Protein TIC 21, chloroplastic (TIC21) in Arabidopsis thaliana [Q9SHU7]

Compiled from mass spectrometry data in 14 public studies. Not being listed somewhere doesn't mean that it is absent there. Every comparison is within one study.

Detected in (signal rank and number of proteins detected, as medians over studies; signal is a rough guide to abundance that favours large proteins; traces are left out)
• rosette — rank 1500 of 4600 (2 studies, 560 to 2400)
• cell suspension culture — rank 1500 of 4800 (1 study)
• leaf — rank 1700 of 3200 (2 studies, 1300 to 2000)
• dry seed — rank 1800 of 2800 (1 study)
• whole plant — rank 3200 of 5600 (4 studies, 1700 to 4600)
• seed — rank 3900 of 7800 (1 study)

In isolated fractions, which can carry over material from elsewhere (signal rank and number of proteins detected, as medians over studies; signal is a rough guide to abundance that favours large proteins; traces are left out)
• chloroplasts — rank 400 of 3700 (1 study)
• seed, polysomes — rank 500 of 5300 (1 study)
• leaf, thylakoid membranes — rank 420 of 2000 (1 study)

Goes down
• imbibed (48 h) vs after-ripened seeds, monosomal fraction, in seeds of Arabidopsis thaliana accession Cvi-0: 2-fold (n=3)
• carbon starvation vs control with carbon, in atg7 knockout, in Arabidopsis thaliana plants: 5.3-fold (n=4)
• carbon starvation vs control with carbon, in atg8 nine-gene mutant, in Arabidopsis thaliana plants: 4.4-fold (n=4)